# CG9527 Acyl-coenzyme A oxidase, Drosophila melanogaster [Q9VMD7]

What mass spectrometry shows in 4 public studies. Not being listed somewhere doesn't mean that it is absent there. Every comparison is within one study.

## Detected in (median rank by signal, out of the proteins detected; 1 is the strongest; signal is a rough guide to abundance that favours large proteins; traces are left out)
* midgut — #58 of 1400 (1 study)
* whole body — #1200 of 3100 (1 study)
* S2R+ cells — #2600 of 4200 (1 study)
* head — #3200 of 5300 (1 study)

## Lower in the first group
* Virilizer knockdown vs lacZ control knockdown, in Drosophila S2R+ cells: 1.8-fold (n=4)